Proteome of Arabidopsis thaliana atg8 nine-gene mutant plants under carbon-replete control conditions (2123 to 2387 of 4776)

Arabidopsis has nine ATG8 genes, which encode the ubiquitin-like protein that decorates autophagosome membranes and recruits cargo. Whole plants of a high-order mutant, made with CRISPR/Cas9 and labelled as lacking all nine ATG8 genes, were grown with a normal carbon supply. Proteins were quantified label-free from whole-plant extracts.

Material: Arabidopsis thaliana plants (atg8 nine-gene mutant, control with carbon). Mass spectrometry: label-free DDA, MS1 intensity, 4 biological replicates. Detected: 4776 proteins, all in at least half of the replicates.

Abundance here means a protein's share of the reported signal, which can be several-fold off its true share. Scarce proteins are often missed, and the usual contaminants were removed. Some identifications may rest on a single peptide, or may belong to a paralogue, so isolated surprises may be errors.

Pantothenate kinase (At4g35360) [AT4G35360]: 26 ppm; NEDD8-activating enzyme E1 regulatory subunit AXR1 (AXR1) [P42744]: 25 ppm; Fe-S cluster assembly factor HCF101, chloroplastic (HCF101) [Q6STH5]: 25 ppm; Non-specific lipid transfer protein GPI-anchored 1 (LTPG1) [Q9C7F7]: 25 ppm; Indole-3-acetaldehyde oxidase (AAO1) [Q7G193]: 25 ppm; D-3-phosphoglycerate dehydrogenase 2, chloroplastic (PGDH2) [O04130]: 25 ppm; Ubiquitin receptor RAD23c (RAD23C) [Q84L31]: 25 ppm; Ferredoxin-3, chloroplastic (FD3) [Q9ZQG8]: 25 ppm.
Lipoamide acyltransferase component of branched-chain alpha-keto acid dehydrogenase complex, mitochondrial (BCE2) [Q9M7Z1]: 25 ppm; Probable protein phosphatase 2C 80 (At5g66720) [Q9LVQ8]: 25 ppm; Trifunctional UDP-glucose 4,6-dehydratase/UDP-4-keto-6-deoxy-D-glucose 3,5-epimerase/UDP-4-keto-L-rhamnose-reductase RHM3 (RHM3) [Q9LH76]: 25 ppm; Zinc finger ZPR1-type domain-containing protein (At5g22480) [AT5G22480]: 25 ppm; Dirigent protein 6 (DIR6) [Q9SUQ8]: 25 ppm; Nudix hydrolase 16, mitochondrial (NUDT16) [Q9LHK1]: 25 ppm; ATSIK (At3g08760) [AT3G08760]: 25 ppm; beta-galactosidase (At3g54440) [AT3G54440]: 25 ppm.
Uncharacterized protein At5g24690 (At5g24690) [AT5G24690]: 25 ppm; Large ribosomal subunit protein uL14mz (HLP) [Q93Z17]: 25 ppm; Methyl-CpG-binding domain-containing protein 10 (MBD10) [Q9XI36]: 25 ppm; Acyl-CoA-binding domain-containing protein 4 (ACBP4) [Q9MA55]: 25 ppm; GDSL esterase/lipase At1g29670 (At1g29670) [Q9C7N4]: 25 ppm; Ureidoglycolate hydrolase (At2g35810) [AT2G35810]: 25 ppm; Sm-like protein LSM4 (LSM4) [F4K4E3]: 25 ppm; Xyloglucan endotransglucosylase/hydrolase protein 24 (XTH24) [P24806]: 25 ppm.
Cytokinin riboside 5'-monophosphate phosphoribohydrolase LOG8 (LOG8) [Q84MC2]: 25 ppm; Cytochrome P450 98A3 (CYP98A3) [O22203]: 25 ppm; exocyst subunit exo70 family protein H7 (At5g59730) [AT5G59730]: 25 ppm; Peroxidase 12 (PER12) [Q96520]: 25 ppm; peptidylprolyl isomerase (At2g30695) [AT2G30695]: 25 ppm; Bud siteselection protein 13 (AT1G31870.1): 25 ppm; Tubulin beta-8 chain (TUBB8) [P29516]: 25 ppm; Glycine-rich RNA-binding protein 5, mitochondrial (RBG5) [Q9C909]: 25 ppm.
Probable methyltransferase PMT2 (At1g26850) [B9DFI7]: 25 ppm; Uncharacterized protein At3g55240 (At3g55240) [AT3G55240]: 25 ppm; Probable plastid-lipid-associated protein 10, chloroplastic (PAP10) [Q8W4F1]: 25 ppm; Peroxisomal and mitochondrial division factor 2 (PMD2) [Q9SHJ6]: 24 ppm; Zinc finger protein BRUTUS (BTS) [Q8LPQ5]: 24 ppm; Uncharacterized protein (At5g64250) [AT5G64250]: 24 ppm; NPL4-like protein 1 (At3g63000) [Q9LYC2]: 24 ppm; Polygalacturonase Clade F 5 (At3g16850) [AT3G16850]: 24 ppm.
Radical SAM superfamily protein (At2g39670) [AT2G39670]: 24 ppm; Phototropin-2 (PHOT2) [P93025]: 24 ppm; TRAF-like family protein (At3g20370) [AT3G20370]: 24 ppm; NADH dehydrogenase [ubiquinone] 1 alpha subcomplex subunit 13-B (At2g33220) [O49313]: 24 ppm; At1g23130/T26J12_10 (At1g23130) [AT1G23130]: 24 ppm; PHAF1 protein At3g51130 (At3g51130) [Q9SD33]: 24 ppm; NADH dehydrogenase [ubiquinone] 1 beta subcomplex subunit 9 (CIB22) [Q945M1]: 24 ppm; Ferredoxin C 1, chloroplastic (FDC1) [O23344]: 24 ppm.
Polyadenylate-binding protein RBP47C' (RBP47C') [Q9SX80]: 24 ppm; Ubiquitin-like domain-containing CTD phosphatase (At4g06599) [Q8W3M6]: 24 ppm; NADH dehydrogenase [ubiquinone] 1 alpha subcomplex subunit 8-B (At5g18800) [Q8LGE7]: 24 ppm; TIP41-like protein (TIP41L) [Q8VXY4]: 24 ppm; ATP-dependent zinc metalloprotease FTSH 5, chloroplastic (FTSH5) [Q9FH02]: 24 ppm; Protein MET1, chloroplastic (MET1) [Q94BS2]: 24 ppm; UDP-glycosyltransferase 71C5 (UGT71C5) [Q9FE68]: 24 ppm; Acyl-CoA hydrolase 2 (ACH2) [F4HU51]: 24 ppm.
TolB protein-like protein (At4g01870) [AT4G01870]: 24 ppm; CRM family member subfamily 4 (AT4G39040.1): 24 ppm; Neurofilament light protein (At5g25070) [AT5G25070]: 24 ppm; Carboxyvinyl-carboxyphosphonate phosphorylmutase, chloroplastic (At1g77060) [O49290]: 24 ppm; Classical AGP protein (At5g11680) [AT5G11680]: 24 ppm; Quinolinate synthase, chloroplastic (QS) [Q9FGS4]: 24 ppm; Tubulin alpha-1 chain (TUBA1) [P11139]: 24 ppm; Ribosomal protein S5/Elongation factor G/III/V family protein (AT3G12915.1): 23 ppm.
ATP-sulfurylase 3, chloroplastic (APS3) [O23324]: 23 ppm; Photosystem I assembly factor PSA3, chloroplastic (PSA3) [Q9M3C6]: 23 ppm; Probable calcium-binding protein CML14 (CML14) [Q8VZ50]: 23 ppm; Pyridoxal 5'-phosphate synthase-like subunit PDX1.2 (PDX12) [Q9ZNR6]: 23 ppm; Dihydropyrimidinase (PYD2) [Q9FMP3]: 23 ppm; NADPH-dependent aldehyde reductase-like protein, chloroplastic (At3g03980) [Q9SQR4]: 23 ppm; RNA-binding glycine-rich protein D2 (At2g33410) [AT2G33410]: 23 ppm; Uncharacterized protein At2g38710 (At2g38710) [Q9ZVJ2]: 23 ppm.
YTH domain-containing protein ECT3 (ECT3) [F4K1Z0]: 23 ppm; Cytosolic sulfotransferase 12 (SOT12) [P52839]: 23 ppm; AT4G16060.1: 23 ppm; Leucine-rich repeat (LRR) family protein (At1g33590) [AT1G33590]: 23 ppm; AT1G60000 protein (At1g60000) [AT1G60000]: 23 ppm; Prefoldin subunit 1 (PFD1) [Q94AF7]: 23 ppm; At2g46540/F11C10.23 (At2g46540) [AT2G46540]: 23 ppm; NifU-like protein 4, mitochondrial (NIFU4) [Q9LIG6]: 23 ppm.
Ubiquitin receptor RAD23b (RAD23B) [Q84L33]: 23 ppm; AT2G20930 protein (At2g20930) [AT2G20930]: 23 ppm; BSD domain-containing protein (At1g03350) [AT1G03350]: 23 ppm; Xaa-Pro dipeptidase (At4g29490) [AT4G29490]: 23 ppm; Reticulon-like protein B3 (RTNLB3) [Q9SH59]: 23 ppm; Protein PECTIC ARABINOGALACTAN SYNTHESIS-RELATED (PAGR) [Q9LIN9]: 23 ppm; Probable ethanolamine kinase (EMB1187) [O81024]: 23 ppm; TOM1-like protein 3 (TOL3) [Q9LPL6]: 23 ppm.
Chlorophyll a-b binding protein 3, chloroplastic (LHCB3) [Q9S7M0]: 23 ppm; Probable transcriptional regulatory protein At2g25830 (At2g25830) [O82314]: 23 ppm; DNA-directed RNA polymerase subunit alpha (rpoA) [P56762]: 23 ppm; (thale cress) hypothetical protein (At3g59980) [AT3G59980]: 22 ppm; THO complex subunit 4D (ALY4) [Q6NQ72]: 22 ppm; AT1G49670.2: 22 ppm; ATP-dependent Clp protease proteolytic subunit 6, chloroplastic (CLPP6) [Q9SAA2]: 22 ppm; NAD-dependent epimerase/dehydratase domain-containing protein (At1g09490) [AT1G09490]: 22 ppm.
Protein CDI (CDI) [Q9XIP8]: 22 ppm; outer envelope protein 7.2, outer envelope protein 6 (AT3G63160.1): 22 ppm; Probable aldo-keto reductase 2 (AGD2) [Q84M96]: 22 ppm; Thiosulfate sulfurtransferase 18 (STR18) [Q9FKW8]: 22 ppm; Probable ribosome-binding factor A, chloroplastic (At4g34730) [O65693]: 22 ppm; Tryptophan synthase alpha chain (TRPA1) [O22765]: 22 ppm; Sm-like protein LSM3A (LSM3A) [Q9LMN4]: 22 ppm; Aquaporin TIP2-1 (TIP2-1) [Q41951]: 22 ppm.
UDP-sugar pyrophosphorylase (USP) [Q9C5I1]: 22 ppm; Casparian strip membrane protein 1 (CASP1) [Q9SIH4]: 22 ppm; Tropinone reductase homolog At1g07440 (At1g07440) [P0DKI3]: 22 ppm; F5O8.30 protein (At1g23750) [AT1G23750]: 22 ppm; Phototropin-1 (PHOT1) [O48963]: 22 ppm; Cycloartenol synthase (CAS1) [P38605]: 22 ppm; Bifunctional dihydrofolate reductase-thymidylate synthase 1 (THY-1) [Q05762]: 22 ppm; Long chain acyl-CoA synthetase 9, chloroplastic (LACS9) [Q9CAP8]: 22 ppm.
3-ketoacyl-CoA thiolase 5, peroxisomal (KAT5) [Q570C8]: 22 ppm; Uncharacterized protein At1g43690 (At1g43690) [AT1G43690]: 22 ppm; E3 ubiquitin-protein ligase UPL1 (UPL1) [Q8GY23]: 22 ppm; UDP-glycosyltransferase 76C4 (UGT76C4) [Q9FI98]: 22 ppm; Probable beta-D-xylosidase 7 (BXL7) [Q9SGZ5]: 22 ppm; Prefoldin subunit 4 (PFD4) [Q9M4B5]: 22 ppm; Protein disulfide-isomerase 2-3 (PDIL2-3) [O48773]: 22 ppm; 2-oxoglutarate (2OG) and Fe(II)-dependent oxygenase superfamily protein (At3g19000) [AT3G19000]: 22 ppm.
HIPL1 protein (HIPL1) [Q9SSG3]: 22 ppm; Proteasome subunit beta type-7-B (PBB2) [Q7DLS1]: 21 ppm; Defensin-like protein 196 (ATTI4) [Q8RYE7]: 21 ppm; Citrate synthase 2, peroxisomal (CSY2) [Q9LXS6]: 21 ppm; Phytanoyl-CoA dioxygenase (PAHX) [Q9ZVF6]: 21 ppm; Probable cellulose synthase A catalytic subunit 10 [UDP-forming] (CESA10) [Q9SKJ5]: 21 ppm; LysM domain-containing GPI-anchored protein 2 (LYM2) [O23006]: 21 ppm; Flavonol synthase/flavanone 3-hydroxylase (FLS1) [Q96330]: 21 ppm.
(thale cress) hypothetical protein (At4g24130) [AT4G24130]: 21 ppm; farnesol dehydrogenase (At4g33360) [AT4G33360]: 21 ppm; E3 SUMO-protein ligase SIZ1 (SIZ1) [Q680Q4]: 21 ppm; Mannosylglycoprotein endo-beta-mannosidase (EBM) [Q75W54]: 21 ppm; Trafficking protein particle complex subunit 2 (At1g80500) [AT1G80500]: 21 ppm; Probable mitochondrial saccharopine dehydrogenase-like oxidoreductase At5g39410 (At5g39410) [Q8LGI2]: 21 ppm; Serine/threonine-protein kinase SRK2A (SRK2A) [P43291]: 21 ppm; (thale cress) hypothetical protein (At3g15290) [AT3G15290]: 21 ppm.
Nudix hydrolase 7 (NUDT7) [Q9SU14]: 21 ppm; Cation/H(+) antiporter 17 (CHX17) [Q9SUQ7]: 21 ppm; DNA-directed RNA polymerases II, IV and V subunit 8B (NRPB8B) [Q9M1A8]: 21 ppm; Sucrose synthase 4 (SUS4) [Q9LXL5]: 21 ppm; Probable enoyl-CoA hydratase 2, mitochondrial (At4g16800) [F4JML5]: 21 ppm; Nudix hydrolase 26, chloroplastic (NUDT26) [Q9CAF2]: 21 ppm; Oxaloacetate tautomerase FAHD1, mitochondrial (FAHD1) [Q93ZE5]: 21 ppm; Polypyrimidine tract-binding protein homolog 3 (At1g43190) [Q6ICX4]: 21 ppm.
Expressed protein (At2g33845) [AT2G33845]: 21 ppm; (thale cress) hypothetical protein (At5g19140) [AT5G19140]: 21 ppm; (thale cress) hypothetical protein (At1g01170) [AT1G01170]: 21 ppm; Class V chitinase (ChiC) [O81862]: 21 ppm; At1g77670 (At1g77670) [AT1G77670]: 21 ppm; GEM-like protein 1 (FIP1) [Q9SE96]: 20 ppm; Proton pump-interactor 1 (PPI1) [O23144]: 20 ppm; Beta-amylase 2, chloroplastic (BAM2) [O65258]: 20 ppm.
Signal recognition particle subunit SRP72 (At1g67680) [AT1G67680]: 20 ppm; AT3g15090/K15M2_24 (At3g15090) [AT3G15090]: 20 ppm; Pentatricopeptide repeat-containing protein At1g26460, mitochondrial (At1g26460) [Q9FZD1]: 20 ppm; Plant UBX domain-containing protein 5 (PUX5) [Q7Y175]: 20 ppm; Reptin, RVB2, RuvBL2, Tip49b (At5g67630) [AT5G67630]: 20 ppm; Eukaryotic translation initiation factor isoform 4G-2 (EIF(ISO)4G2) [O82233]: 20 ppm; Putative clathrin assembly protein At4g40080 (At4g40080) [Q8L936]: 20 ppm; 65-kDa microtubule-associated protein 1 (MAP65-1) [Q9FLP0]: 20 ppm.
Superoxide dismutase [Cu-Zn] 3 (CSD3) [Q9FK60]: 20 ppm; Uncharacterized GPI-anchored protein At5g19230 (At5g19230) [Q8GUL8]: 20 ppm; HISTIDINE BIOSYNTHESIS 6B (AT1G71920.6): 20 ppm; Alkaline/neutral invertase CINV2 (CINV2) [Q67XD9]: 20 ppm; Isoaspartyl peptidase/L-asparaginase 1 (At5g08100) [P50287]: 20 ppm; Probable inactive beta-glucosidase 25 (BGLU25) [O82772]: 20 ppm; Peroxisomal 2,4-dienoyl-CoA reductase [(3E)-enoyl-CoA-producing] (At3g12800) [Q9LTV6]: 20 ppm; (thale cress) hypothetical protein (At3g62810) [AT3G62810]: 20 ppm.
Guanine nucleotide-binding protein subunit beta (GB1) [P49177]: 20 ppm; Serine carboxypeptidase-like 29 (SCPL29) [Q949Q7]: 20 ppm; Peptidase C15, pyroglutamyl peptidase I-like protein (At1g56700) [AT1G56700]: 20 ppm; Stress-induced protein KIN2 (KIN2) [P31169]: 20 ppm; Phenylalanine ammonia-lyase 4 (PAL4) [Q9SS45]: 20 ppm; soluble epoxide hydrolase (At4g02340) [AT4G02340]: 20 ppm; Thioredoxin reductase 1, mitochondrial (NTR1) [Q39243]: 20 ppm; Phosphopantetheine adenylyltransferase (COAD) [Q9ZPV8]: 20 ppm.
ARM repeat superfamily protein (At3g08947) [AT3G08947]: 20 ppm; Homogentisate 1,2-dioxygenase (HGO) [Q9ZRA2]: 20 ppm; embryo defective 1865 (At3g18390) [AT3G18390]: 20 ppm; tRNA (guanine(26)-N(2))-dimethyltransferase 2 (At3g02320) [Q9SRU7]: 20 ppm; Probable pyridoxal 5'-phosphate synthase subunit PDX2 (PDX2) [Q8LAD0]: 20 ppm; Transducin family protein / WD-40 repeat family protein (At1g71840) [AT1G71840]: 19 ppm; Berberine bridge enzyme-like 22 (FAD-OXR) [Q9SUC6]: 19 ppm; Germin-like protein subfamily 1 member 18 (GLP2A) [P92999]: 19 ppm.
Alpha-galactosidase 1 (AGAL1) [Q9FT97]: 19 ppm; Protein PALE CRESS, chloroplastic (PAC) [Q39089]: 19 ppm; AP-1 complex subunit gamma-1 (GAMMA-ADR) [Q84K16]: 19 ppm; Nudix hydrolase 23, chloroplastic (NUDT23) [P93740]: 19 ppm; Cytochrome b6 (petB) [P56773]: 19 ppm; Glucose-1-phosphate adenylyltransferase large subunit 2, chloroplastic (APL2) [P55230]: 19 ppm; Protein EMBRYO DEFECTIVE 514 (EMB514) [Q8L557]: 19 ppm; SIT4 phosphatase-associated family protein (At1g30470) [AT1G30470]: 19 ppm.
Calcium-dependent protein kinase 6 (CPK6) [Q38872]: 19 ppm; NAD(P)H-quinone oxidoreductase subunit J, chloroplastic (ndhJ) [P56754]: 19 ppm; Protein transport protein SEC24 C (SEC24C) [Q9M081]: 19 ppm; Cold shock domain-containing protein 3 (CSP3) [Q94C69]: 19 ppm; Hsp70-Hsp90 organizing protein 3 (HOP3) [Q9STH1]: 19 ppm; Proteinaceous RNase P 3 (PRORP3) [F4JKB6]: 19 ppm; Pentatricopeptide repeat-containing protein At3g49240, mitochondrial (EMB1796) [Q9M3A8]: 19 ppm; Trafficking protein particle complex subunit (At5g02280) [AT5G02280]: 19 ppm.
(thale cress) hypothetical protein (At1g14710) [AT1G14710]: 19 ppm; Deoxyuridine 5'-triphosphate nucleotidohydrolase (DUT) [Q9STG6]: 19 ppm; YlmG homolog protein 1-1, chloroplastic (YLMG1-1) [Q9SRS3]: 19 ppm; Glutathione S-transferase U7 (GSTU7) [Q9ZW24]: 19 ppm; NADPH-dependent aldehyde reductase 1, chloroplastic (ChlADR1) [Q9FZ42]: 19 ppm; Protein TIC 214 (TIC214) [P56785]: 19 ppm; Uncharacterized protein (At1g33810) [AT1G33810]: 19 ppm; Dihomomethionine N-hydroxylase (CYP79F1) [Q949U1]: 19 ppm.
Polyadenylate-binding protein-interacting protein 4 (CID4) [Q94AM9]: 19 ppm; Cytochrome c oxidase subunit 6a, mitochondrial (COX6A) [Q9T070]: 19 ppm; Uncharacterized protein At2g35450 (At2g35450) [AT2G35450]: 19 ppm; UDP-glycosyltransferase 85A1 (UGT85A1) [Q9SK82]: 19 ppm; Clustered mitochondria protein (FMT) [F4J5S1]: 19 ppm; Low-temperature-induced 78 kDa protein (RD29A) [Q06738]: 18 ppm; Enoyl reductase (ER) domain-containing protein (At3g56460) [AT3G56460]: 18 ppm; Mitochondrial import receptor subunit TOM9-2 (TOM9-2) [Q9FNC9]: 18 ppm.
Flavonol 3-O-glucosyltransferase (UGT78D2) [Q9LFJ8]: 18 ppm; Protein disulfide isomerase-like 1-6 (PDIL1-6) [Q66GQ3]: 18 ppm; Beta carbonic anhydrase 5, chloroplastic (BCA5) [Q94CE3]: 18 ppm; Phosphatidylinositol 3,4,5-trisphosphate 3-phosphatase and protein-tyrosine-phosphatase PTEN2A (PTEN2A) [Q9LT75]: 18 ppm; Fe(3+)-Zn(2+) purple acid phosphatase 12 (PAP12) [Q38924]: 18 ppm; Probable sucrose-phosphatase 3b (SPP3B) [Q93XN8]: 18 ppm; Glutathione S-transferase L2, chloroplastic (GSTL2) [Q9M2W2]: 18 ppm; NADH-ubiquinone oxidoreductase chain 2 (ND2) [O05000]: 18 ppm.
Putative disease resistance protein At1g63350 (At1g63350) [Q9C8T9]: 18 ppm; Domain of unknown function (DUF3598) (At3g29185) [AT3G29185]: 18 ppm; DnaJ protein ERDJ2A (ERDJ2A) [Q0WT48]: 18 ppm; Uncharacterized protein At4g15545 (At4g15545) [Q93W28]: 18 ppm; AT3g25550/MWL2_17 (At3g25545) [AT3G25545]: 18 ppm; ATP-dependent 6-phosphofructokinase 1 (PFK1) [Q9M0F9]: 18 ppm; AT3G07090 protein (At3g07090) [AT3G07090]: 18 ppm; Protein LHCP TRANSLOCATION DEFECT (LTD) [Q8VY88]: 18 ppm.
Glucosidase 2 subunit beta (PSL4) [Q9FM96]: 18 ppm; Isoamylase 3, chloroplastic (ISA3) [Q9M0S5]: 18 ppm; Elongator complex protein 3 (HAG3) [Q93ZR1]: 18 ppm; Subtilisin Propeptide-Like Inhibitor 1 (At1g71950) [AT1G71950]: 18 ppm; Protein BREAST CANCER SUSCEPTIBILITY 2 homolog B (BRCA2B) [Q7Y1C4]: 18 ppm; UDP-glycosyltransferase 76C2 (UGT76C2) [Q9FIA0]: 18 ppm; Polyadenylate-binding protein RBP47B' (RBP47B') [Q8VXZ9]: 18 ppm; Methionine aminopeptidase 2B (MAP2B) [Q56Y85]: 18 ppm.
NEDD8-conjugating enzyme Ubc12 (RCE1) [Q9SDY5]: 18 ppm; Nuclear pore complex protein NUP50A (NUP50A) [Q9C829]: 18 ppm; Peptidyl-prolyl cis-trans isomerase FKBP19, chloroplastic (FKBP19) [Q9LYR5]: 18 ppm; Protein CIA1 (CIA1) [O80990]: 18 ppm; Sm-like protein LSM5 (LSM5) [Q9FKB0]: 18 ppm; Phospholipase D gamma 1 (PLDGAMMA1) [Q9T053]: 18 ppm; Aspartokinase 2, chloroplastic (AK2) [O23653]: 18 ppm; Dihydroneopterin aldolase 2 (FOLB2) [Q9FM54]: 18 ppm.
Probable small nuclear ribonucleoprotein G (At2g23930) [O82221]: 18 ppm; RAN GTPase-activating protein 1 (RANGAP1) [Q9LE82]: 18 ppm; Protein HLB1 (HLB1) [Q9FHY8]: 18 ppm; tetratricopeptide repeat 1 (AT4G30480.2): 18 ppm; Vacuolar protein sorting-associated protein 9A (VPS9A) [Q9LT31]: 18 ppm; Probable proteasome inhibitor (At3g53970) [Q9M330]: 18 ppm; Phosphoglycolate phosphatase 2 (PGLP2) [Q8GWU0]: 18 ppm; UBA domain-containing protein (At1g04850) [AT1G04850]: 18 ppm.
Signal recognition particle subunit SRP54 3 (SRP-54C) [P49967]: 18 ppm; At5g24260 (At5g24260) [AT5G24260]: 17 ppm; AT5G05480.1: 17 ppm; PIGMENT DEFECTIVE 334 (At4g32260) [AT4G32260]: 17 ppm; Peptide methionine sulfoxide reductase B9 (MSRB9) [Q84JT6]: 17 ppm; Uncharacterized protein At4g09620 (At4g09620) [AT4G09620]: 17 ppm; 110 kDa U5 small nuclear ribonucleoprotein component CLO (CLO) [Q9LNC5]: 17 ppm; Uncharacterized protein At3g47070 (At3g47070) [AT3G47070]: 17 ppm.
Aluminum induced protein with YGL and LRDR motifs (At3g15450) [AT3G15450]: 17 ppm.